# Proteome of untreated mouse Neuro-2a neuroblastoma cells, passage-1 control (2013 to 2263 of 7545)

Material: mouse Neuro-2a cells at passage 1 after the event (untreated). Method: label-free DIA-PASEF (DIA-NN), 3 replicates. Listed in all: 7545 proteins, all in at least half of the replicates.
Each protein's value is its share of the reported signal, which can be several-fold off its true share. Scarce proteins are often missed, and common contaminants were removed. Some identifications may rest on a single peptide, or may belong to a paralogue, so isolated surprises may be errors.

Pigg (GPI ethanolamine phosphate transferase 2) [D3Z3Y1] | 92 ppm
Ddx50 (ATP-dependent RNA helicase DDX50) [Q99MJ9] | 92 ppm
Gpr107 (Protein GPR107) [Q8BUV8] | 92 ppm
Rsu1 (Ras suppressor protein 1) [Q01730] | 92 ppm
Pfkm (ATP-dependent 6-phosphofructokinase, muscle type) [P47857] | 92 ppm
Pdlim5 (PDZ and LIM domain protein 5) [Q8CI51] | 92 ppm
Map1s (Microtubule-associated protein 1S) [Q8C052] | 92 ppm
Adprh (ADP-ribosylhydrolase ARH1) [P54923] | 92 ppm
Mrpl13 (Large ribosomal subunit protein uL13m) [Q9D1P0] | 92 ppm
Ttc13 (Tetratricopeptide repeat domain 13) [Q3UMK4] | 92 ppm
Lrrc40 (Leucine-rich repeat-containing protein 40) [Q9CRC8] | 92 ppm
Ppm1l (Protein phosphatase 1L) [Q8BHN0] | 92 ppm
Pum2 (Pumilio homolog 2) [Q80U58] | 92 ppm
Raver1 (Ribonucleoprotein PTB-binding 1) [Q9CW46] | 92 ppm
Mad1l1 (Mitotic spindle assembly checkpoint protein MAD1) [Q9WTX8] | 92 ppm
Prpf31 (U4/U6 small nuclear ribonucleoprotein Prp31) [Q8CCF0] | 92 ppm
Rbm12 (RNA-binding protein 12) [Q8R4X3] | 92 ppm
Nae1 (NEDD8-activating enzyme E1 regulatory subunit) [Q8VBW6] | 92 ppm
Stag2 (Cohesin subunit SA-2) [O35638] | 92 ppm
Mad2l1 (Mitotic spindle assembly checkpoint protein MAD2A) [Q9Z1B5] | 92 ppm
Tnik/Map4k4/Mink1 (Traf2 and NCK-interacting protein kinase) [P83510] | 92 ppm
Ash2l (Set1/Ash2 histone methyltransferase complex subunit ASH2) [Q91X20] | 92 ppm
Rbbp6 (E3 ubiquitin-protein ligase RBBP6) [P97868] | 92 ppm
Tubg1/Tubg2 (Tubulin gamma-1 chain) [P83887] | 91 ppm
Mrpl57 (Large ribosomal subunit protein mL63) [Q9CQF8] | 91 ppm
Hmmr (Hyaluronan mediated motility receptor) [Q00547] | 91 ppm
Ssu72 (RNA polymerase II subunit A C-terminal domain phosphatase SSU72) [Q9CY97] | 91 ppm
Epdr1 (Mammalian ependymin-related protein 1) [Q99M71] | 91 ppm
Mccc2 (Methylcrotonoyl-CoA carboxylase beta chain, mitochondrial) [Q3ULD5] | 91 ppm
Denr (Density-regulated protein) [Q9CQJ6] | 91 ppm
Pard3 (Partitioning defective 3 homolog) [Q99NH2] | 91 ppm
Ptpa (Serine/threonine-protein phosphatase 2A activator) [P58389] | 91 ppm
Zdhhc6 (Palmitoyltransferase ZDHHC6) [Q9CPV7] | 91 ppm
Trabd (TraB domain-containing protein) [Q99JY4] | 91 ppm
Tjp1 (Tight junction protein 1) [P39447] | 91 ppm
Tmem181a (Transmembrane protein 181A) [Q3U3W2] | 91 ppm
Gse1 (Genetic suppressor element 1) [Q3U3C9] | 91 ppm
Tsn (Translin) [Q62348] | 91 ppm
Ccdc127 (Coiled-coil domain-containing protein 127) [Q3TC33] | 91 ppm
Acat2 (Acetyl-CoA acetyltransferase, cytosolic) [Q8CAY6] | 90 ppm
Nsd2 (Histone-lysine N-methyltransferase NSD2) [Q8BVE8] | 90 ppm
Arpc1a (Actin-related protein 2/3 complex subunit 1A) [Q9R0Q6] | 90 ppm
Pxdn (Peroxidasin homolog) [Q3UQ28] | 90 ppm
Pik3r1 (Phosphatidylinositol 3-kinase regulatory subunit alpha) [P26450] | 90 ppm
Cd2bp2 (CD2 antigen cytoplasmic tail-binding protein 2) [Q9CWK3] | 90 ppm
Kiaa2013 (Uncharacterized protein KIAA2013) [Q91X21] | 90 ppm
Bod1l (Biorientation of chromosomes in cell division protein 1-like 1) [E9Q6J5] | 90 ppm
Tmed1 (Transmembrane emp24 domain-containing protein 1) [Q3V009] | 90 ppm
Mrpl16 (Large ribosomal subunit protein uL16m) [Q99N93] | 90 ppm
Gpm6b (Neuronal membrane glycoprotein M6-b) [P35803] | 90 ppm
Steep1 (STING ER exit protein) [Q8VDP2] | 90 ppm
Ddx10 (Probable ATP-dependent RNA helicase DDX10) [Q80Y44] | 90 ppm
Exosc9 (Exosome complex component RRP45) [Q9JHI7] | 90 ppm
Dnah2 (Dynein axonemal heavy chain 2) [P0C6F1] | 90 ppm
Aurkb (Aurora kinase B) [O70126] | 90 ppm
Commd4 (COMM domain-containing protein 4) [Q9CQ02] | 90 ppm
Mapk3 (Mitogen-activated protein kinase 3) [Q63844] | 90 ppm
Pin1 (Peptidyl-prolyl cis-trans isomerase NIMA-interacting 1) [Q9QUR7] | 90 ppm
Gorasp2 (Golgi reassembly-stacking protein 2) [Q99JX3] | 90 ppm
Dnm1 (Dynamin-1) [P39053] | 89 ppm
Igf2bp3 (Insulin-like growth factor 2 mRNA-binding protein 3) [Q9CPN8] | 89 ppm
Opa3 (Optic atrophy 3 protein homolog) [Q505D7] | 89 ppm
Srsf4 (Serine/arginine-rich-splicing factor 4) [Q542V3] | 89 ppm
Eif2b2 (Translation initiation factor eIF2B subunit beta) [Q99LD9] | 89 ppm
Ap3d1 (AP-3 complex subunit delta-1) [O54774] | 89 ppm
Csnk1d (Casein kinase I isoform delta) [Q9DC28] | 89 ppm
Akap1 (A-kinase anchor protein 1, mitochondrial) [O08715] | 89 ppm
Hras/Nras (GTPase HRas) [Q61411] | 89 ppm
Trmt112 (Multifunctional methyltransferase subunit TRM112-like protein) [Q9DCG9] | 89 ppm
Fnbp4 (Formin-binding protein 4) [Q6ZQ03] | 89 ppm
Npepps (Puromycin-sensitive aminopeptidase) [Q11011] | 89 ppm
Kct2 (Keratinocyte-associated transmembrane protein 2) [Q8K201] | 89 ppm
Ass1 (Argininosuccinate synthase) [P16460] | 89 ppm
Dcaf13 (DDB1- and CUL4-associated factor 13) [Q6PAC3] | 89 ppm
Cpsf2 (Cleavage and polyadenylation specificity factor subunit 2) [O35218] | 89 ppm
Ubl5 (Ubiquitin-like protein 5) [Q9EPV8] | 89 ppm
Emc4 (ER membrane protein complex subunit 4) [Q9CZX9] | 89 ppm
Pura (Transcriptional activator protein Pur-alpha) [P42669] | 89 ppm
Mospd2 (Motile sperm domain-containing protein 2) [Q9CWP6] | 89 ppm
Nol7 (U3 small nucleolar RNA-associated protein NOL7) [Q9D7Z3] | 89 ppm
Thoc6 (THO complex subunit 6 homolog) [Q5U4D9] | 89 ppm
Ppp5c (Serine/threonine-protein phosphatase 5) [Q60676] | 89 ppm
Grwd1 (Glutamate-rich WD repeat-containing protein 1) [Q810D6] | 89 ppm
Ttll12 (Tubulin--tyrosine ligase-like protein 12) [Q3UDE2] | 89 ppm
Nova2 (RNA-binding protein Nova-2) [A0A1W2P872] | 88 ppm
Stt3b (Dolichyl-diphosphooligosaccharide--protein glycosyltransferase subunit STT3B) [Q3TDQ1] | 88 ppm
Nol9 (Polynucleotide 5'-hydroxyl-kinase NOL9) [Q3TZX8] | 88 ppm
Cebpz (CCAAT/enhancer-binding protein zeta) [P53569] | 88 ppm
Dhfr (Dihydrofolate reductase) [P00375] | 88 ppm
Taf12 (Transcription initiation factor TFIID subunit 12) [Q8VE65] | 88 ppm
Eed (Polycomb protein EED) [Q921E6] | 88 ppm
Dnajb4 (DnaJ homolog subfamily B member 4) [Q9D832] | 88 ppm
Uqcrh (Cytochrome b-c1 complex subunit 6, mitochondrial) [P99028] | 88 ppm
Eif4g1 (Eukaryotic translation initiation factor 4 gamma 1) [E9PVC5] | 88 ppm
Sec23a (Protein transport protein Sec23A) [Q01405] | 88 ppm
Mak16 (Protein MAK16 homolog) [Q8BGS0] | 88 ppm
Vma12 (Vacuolar ATPase assembly protein VMA12) [Q5SYH2] | 88 ppm
Rbm22 (Pre-mRNA-splicing factor RBM22) [Q8BHS3] | 88 ppm
Syp (Synaptophysin) [Q62277] | 88 ppm
Cope (Coatomer subunit epsilon) [O89079] | 88 ppm
Coa8 (Cytochrome c oxidase assembly factor 8) [Q9CQW7] | 88 ppm
Brd3 (Bromodomain-containing protein 3) [Q8K2F0] | 88 ppm
Lsm2 (U6 snRNA-associated Sm-like protein LSm2) [O35900] | 88 ppm
Chd7 (Chromodomain-helicase-DNA-binding protein 7) [A2AJK6] | 88 ppm
Idh1 (Isocitrate dehydrogenase [NADP] cytoplasmic) [O88844] | 88 ppm
Cat (Catalase) [P24270] | 88 ppm
Tmem9 (Proton-transporting V-type ATPase complex assembly regulator TMEM9) [Q9CR23] | 87 ppm
Larp4b (La-related protein 4B) [Q6A0A2] | 87 ppm
Ergic3 (Endoplasmic reticulum-Golgi intermediate compartment protein 3) [Q9CQE7] | 87 ppm
Nlrp4c (NACHT, LRR and PYD domains-containing protein 4C) [Q3TKR3] | 87 ppm
Golgb1 (Golgi autoantigen, golgin subfamily b, macrogolgin 1) [E9QAH1] | 87 ppm
Exosc4 (Exosome complex component RRP41) [Q921I9] | 87 ppm
Tmem63b (Mechanosensitive cation channel TMEM63B) [Q3TWI9] | 87 ppm
Bckdha (2-oxoisovalerate dehydrogenase subunit alpha, mitochondrial) [P50136] | 87 ppm
Cnot1 (CCR4-NOT transcription complex subunit 1) [Q6ZQ08] | 87 ppm
Zmynd8 (Zinc finger, MYND-type-containing 8) [Q3UH28] | 87 ppm
Xpo5 (Exportin-5) [Q924C1] | 87 ppm
Hmg20a (High mobility group protein 20A) [Q9DC33] | 87 ppm
Sugt1 (Protein SGT1 homolog) [Q9CX34] | 87 ppm
Wdr82 (WD repeat-containing protein 82) [Q8BFQ4] | 87 ppm
Rnmt (mRNA cap guanine-N(7) methyltransferase) [Q9D0L8] | 87 ppm
Rrm1 (Ribonucleoside-diphosphate reductase large subunit) [P07742] | 87 ppm
Armc10 (Armadillo repeat-containing protein 10) [Q9D0L7] | 87 ppm
Steap3 (Metalloreductase STEAP3) [Q8CI59] | 87 ppm
Vma21 (Vacuolar ATPase assembly integral membrane protein Vma21) [Q78T54] | 87 ppm
Nradd (Death domain-containing membrane protein NRADD) [Q8CJ26] | 87 ppm
Pip4k2c (Phosphatidylinositol 5-phosphate 4-kinase type-2 gamma) [Q91XU3] | 87 ppm
Mtch1 (Mitochondrial carrier homolog 1) [Q791T5] | 86 ppm
Erap1 (Endoplasmic reticulum aminopeptidase 1) [Q9EQH2] | 86 ppm
Ethe1 (Persulfide dioxygenase ETHE1, mitochondrial) [Q9DCM0] | 86 ppm
Wrnip1 (ATPase WRNIP1) [Q91XU0] | 86 ppm
Polr1a (DNA-directed RNA polymerase I subunit RPA1) [O35134] | 86 ppm
Cdk5rap3 (CDK5 regulatory subunit-associated protein 3) [Q99LM2] | 86 ppm
Stx8 (Syntaxin-8) [O88983] | 86 ppm
Sparc (SPARC) [P07214] | 86 ppm
Ccdc88a (Girdin) [Q5SNZ0] | 86 ppm
Rap1gds1 (Rap1 GTPase-GDP dissociation stimulator 1) [E9Q912] | 86 ppm
Nup188 (Nucleoporin NUP188) [Q6ZQH8] | 86 ppm
Pfas (Phosphoribosylformylglycinamidine synthase) [Q5SUR0] | 86 ppm
Letmd1 (LETM1 domain-containing protein 1) [Q924L1] | 85 ppm
Gnb4 (Guanine nucleotide-binding protein subunit beta-4) [P29387] | 85 ppm
Cops7a (COP9 signalosome complex subunit 7a) [Q9CZ04] | 85 ppm
Pepd (Xaa-Pro dipeptidase) [Q11136] | 85 ppm
Tppp3 (Tubulin polymerization-promoting protein family member 3) [Q9CRB6] | 85 ppm
Atp1a3 (Sodium/potassium-transporting ATPase subunit alpha-3) [Q6PIC6] | 85 ppm
Fmr1 (Fragile X messenger ribonucleoprotein 1) [P35922] | 85 ppm
Farp1 (FERM, ARHGEF and pleckstrin domain-containing protein 1) [F8VPU2] | 85 ppm
Usf1/Usf2 (Upstream stimulatory factor 1) [Q61069] | 85 ppm
Nop53 (Ribosome biogenesis protein NOP53) [Q8BK35] | 85 ppm
Ifitm2/Ifitm3 (Interferon-induced transmembrane protein 2) [Q99J93] | 85 ppm
Mphosph8 (M-phase phosphoprotein 8) [Q3TYA6] | 85 ppm
Iws1 (Protein IWS1 homolog) [Q8C1D8] | 85 ppm
Rab32/Rab38 (Ras-related protein Rab-32) [Q9CZE3] | 85 ppm
Prmt5 (Protein arginine N-methyltransferase 5) [Q8CIG8] | 85 ppm
Supv3l1 (ATP-dependent RNA helicase SUPV3L1, mitochondrial) [Q80YD1] | 85 ppm
Mrpl2 (Large ribosomal subunit protein uL2m) [Q9D773] | 85 ppm
Gga3 (ADP-ribosylation factor-binding protein GGA3) [Q8BMI3] | 85 ppm
Gtf2e2 (General transcription factor IIE subunit 2) [Q9D902] | 85 ppm
Ncbp3 (Nuclear cap-binding protein subunit 3) [Q8BZR9] | 85 ppm
Rbm42 (RNA-binding protein 42) [Q91V81] | 85 ppm
Gtpbp1 (GTP-binding protein 1) [O08582] | 85 ppm
Ppm1b (Protein phosphatase 1B) [P36993] | 85 ppm
Ccdc86 (Coiled-coil domain-containing protein 86) [Q9JJ89] | 85 ppm
Tpd52 (Tumor protein D52) [Q62393] | 85 ppm
Man1c1 (alpha-1,2-Mannosidase) [Q6NXK9] | 85 ppm
Zc3h7b (Zinc finger CCCH type-containing 7B) [F8VPP8] | 84 ppm
Dock7 (Dedicator of cytokinesis protein 7) [Q8R1A4] | 84 ppm
Rad21 (Double-strand-break repair protein rad21 homolog) [Q61550] | 84 ppm
Mrpl19 (Large ribosomal subunit protein bL19m) [Q9D338] | 84 ppm
Supt5h (Transcription elongation factor SPT5) [O55201] | 84 ppm
Dbt (Lipoamide acyltransferase component of branched-chain alpha-keto acid dehydrogenase complex, mitochondrial) [P53395] | 84 ppm
Numb (Protein numb homolog) [Q9QZS3] | 84 ppm
Cpsf1 (Cleavage and polyadenylation specificity factor subunit 1) [Q9EPU4] | 84 ppm
Ssr3 (Translocon-associated protein subunit gamma) [Q9DCF9] | 84 ppm
Jpt2 (Jupiter microtubule associated homolog 2) [Q6PGH2] | 84 ppm
Cnp (2',3'-cyclic-nucleotide 3'-phosphodiesterase) [P16330] | 84 ppm
Washc1 (WASH complex subunit 1) [Q8VDD8] | 84 ppm
Gpat4 (Glycerol-3-phosphate acyltransferase 4) [Q8K2C8] | 84 ppm
Arid2 (AT-rich interactive domain-containing protein 2) [E9Q7E2] | 84 ppm
Ppp1r8 (Nuclear inhibitor of protein phosphatase 1) [Q8R3G1] | 84 ppm
Spag9 (C-Jun-amino-terminal kinase-interacting protein 4) [Q58A65] | 83 ppm
Ncapg2 (Condensin-2 complex subunit G2) [Q6DFV1] | 83 ppm
Nol6 (Nucleolar protein 6) [Q8R5K4] | 83 ppm
Ralgapb (Ral GTPase-activating protein subunit beta) [Q8BQZ4] | 83 ppm
Anapc7 (Anaphase-promoting complex subunit 7) [Q9WVM3] | 83 ppm
Mterf3 (Transcription termination factor 3, mitochondrial) [Q8R3J4] | 83 ppm
Pole3 (DNA polymerase epsilon subunit 3) [Q9JKP7] | 83 ppm
Hscb (Iron-sulfur cluster co-chaperone protein HscB) [Q8K3A0] | 83 ppm
Nherf1 (Na(+)/H(+) exchange regulatory cofactor NHE-RF1) [P70441] | 83 ppm
Trp53i11 (Tumor protein p53-inducible protein 11) [Q4QQM4] | 83 ppm
Zmynd11 (Zinc finger MYND domain-containing protein 11) [Q8R5C8] | 83 ppm
Ndufb6 (NADH dehydrogenase [ubiquinone] 1 beta subcomplex subunit 6) [Q3UIU2] | 83 ppm
Ubqln4 (Ubiquilin-4) [Q99NB8] | 83 ppm
Zfpl1 (Zinc finger protein-like 1) [Q9DB43] | 83 ppm
Baiap2 (BAR/IMD domain-containing adapter protein 2) [Q8BKX1] | 83 ppm
Gdi1 (Rab GDP dissociation inhibitor alpha) [P50396] | 83 ppm
Dnpep (Aspartyl aminopeptidase) [Q9Z2W0] | 82 ppm
Bace2 (Beta-secretase 2) [Q9JL18] | 82 ppm
Mrpl34 (Large ribosomal subunit protein bL34m) [Q99N91] | 82 ppm
Isoc2a (Isochorismatase domain-containing protein 2A) [P85094] | 82 ppm
Pfkl (ATP-dependent 6-phosphofructokinase, liver type) [P12382] | 82 ppm
Exd2 (Exonuclease 3'-5' domain-containing protein 2) [Q8VEG4] | 82 ppm
Gapvd1 (GTPase-activating protein and VPS9 domain-containing protein 1) [Q6PAR5] | 82 ppm
Ezr (Ezrin) [P26040] | 82 ppm
Pi4ka (Phosphatidylinositol 4-kinase alpha) [E9Q3L2] | 82 ppm
Dhodh (Dihydroorotate dehydrogenase (quinone), mitochondrial) [O35435] | 82 ppm
Nup37 (Nucleoporin Nup37) [Q9CWU9] | 82 ppm
Tmem192 (Transmembrane protein 192) [Q9CXT7] | 82 ppm
Peg3 (Paternally-expressed gene 3 protein) [Q3URU2] | 82 ppm
Arfgap2 (ADP-ribosylation factor GTPase-activating protein 2) [Q99K28] | 82 ppm
Atp7a (Copper-transporting ATPase 1) [Q64430] | 82 ppm
Atp6v1d (V-type proton ATPase subunit D) [P57746] | 82 ppm
Pvr (Poliovirus receptor) [Q8K094] | 82 ppm
Slc4a1ap (Solute carrier family 4 (anion exchanger), member 1, adaptor protein) [E9Q585] | 82 ppm
Thyn1 (Thymocyte nuclear protein 1) [Q91YJ3] | 82 ppm
Stag1/Stag2 (Cohesin subunit SA-1) [Q9D3E6] | 82 ppm
Mblac2 (Acyl-coenzyme A thioesterase MBLAC2) [Q8BL86] | 82 ppm
Ap1g1 (AP-1 complex subunit gamma-1) [P22892] | 82 ppm
Copz1 (Coatomer subunit zeta-1) [P61924] | 82 ppm
Ehmt1 (Histone-lysine N-methyltransferase EHMT1) [Q5DW34] | 82 ppm
Ccdc6 (Coiled-coil domain-containing protein 6) [D3YZP9] | 82 ppm
Thumpd1 (THUMP domain-containing protein 1) [Q99J36] | 82 ppm
Tmem106b (Transmembrane protein 106B) [Q80X71] | 82 ppm
Coq6 (Ubiquinone biosynthesis monooxygenase COQ6, mitochondrial) [Q8R1S0] | 81 ppm
Yipf4 (Protein YIPF4) [Q8C407] | 81 ppm
D930020B18Rik (RIKEN cDNA D930020B18 gene) [D6RIN2] | 81 ppm
Rpp25l (Ribonuclease P protein subunit p25-like protein) [Q99JH1] | 81 ppm
Tom1 (Target of Myb1 membrane trafficking protein) [O88746] | 81 ppm
Coq4 (Ubiquinone biosynthesis protein COQ4 homolog, mitochondrial) [Q8BGB8] | 81 ppm
Mtap (S-methyl-5'-thioadenosine phosphorylase) [Q9CQ65] | 81 ppm
Ube2k (Ubiquitin-conjugating enzyme E2 K) [P61087] | 81 ppm
Cox15 (Heme A synthase COX15) [Q8BJ03] | 81 ppm
Gphn (Gephyrin) [Q8BUV3] | 81 ppm
Rybp (RING1 and YY1-binding protein) [Q8CCI5] | 81 ppm
Txndc17 (Thioredoxin domain-containing protein 17) [Q9CQM5] | 81 ppm
Utp11 (Probable U3 small nucleolar RNA-associated protein 11) [Q9CZJ1] | 81 ppm
Hmgb3 (High mobility group protein B3) [O54879] | 81 ppm
Pfdn5 (Prefoldin subunit 5) [Q9WU28] | 81 ppm
Rras (Ras-related protein R-Ras) [P10833] | 81 ppm
Fxr2 (Fragile X mental retardation syndrome-related protein 2) [Q6P5B5] | 81 ppm
Kdm1a (Lysine-specific histone demethylase 1A) [Q6ZQ88] | 81 ppm
Sumf1 (Formylglycine-generating enzyme) [Q8R0F3] | 81 ppm
Zwint (Outer kinetochore KNL1 complex subunit ZWINT) [Q9CQU5] | 80 ppm
Acsl6 (Long-chain-fatty-acid--CoA ligase 6) [Q91WC3] | 80 ppm
Flad1 (FAD synthase) [Q8R123] | 80 ppm
Fhip2a (FHF complex subunit HOOK interacting protein 2A) [Q8CDM8] | 80 ppm
Pex13 (Peroxisomal membrane protein PEX13) [Q9D0K1] | 80 ppm
Ints11 (Integrator complex subunit 11) [Q9CWS4] | 80 ppm
Hspbp1 (Hsp70-binding protein 1) [Q99P31] | 80 ppm
Ptk2 (Focal adhesion kinase 1) [P34152] | 80 ppm
Mrpl15 (Large ribosomal subunit protein uL15m) [Q9CPR5] | 80 ppm